SAOUHSC_01815 UPF0173 metal-dependent hydrolase SAOUHSC_01815, Staphylococcus aureus

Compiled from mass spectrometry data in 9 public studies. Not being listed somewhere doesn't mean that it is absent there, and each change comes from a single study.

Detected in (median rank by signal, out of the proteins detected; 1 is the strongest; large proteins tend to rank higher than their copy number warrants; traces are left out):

cultured cells [rank 350 of 1500 (8 studies, middle half 230 to 460)]

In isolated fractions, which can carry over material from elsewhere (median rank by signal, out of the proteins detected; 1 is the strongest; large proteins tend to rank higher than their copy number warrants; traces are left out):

cultured cells, culture medium [rank 120 of 800 (1 study)]

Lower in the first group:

monensin-resistant mutant 2 vs susceptible parent strain — Staphylococcus aureus USA300 JE2 strains grown in Mueller-Hinton broth — 1.7x (n=2)
monensin-resistant mutant 4 vs susceptible parent strain — Staphylococcus aureus USA300 JE2 strains grown in Mueller-Hinton broth — 1.7x (n=2)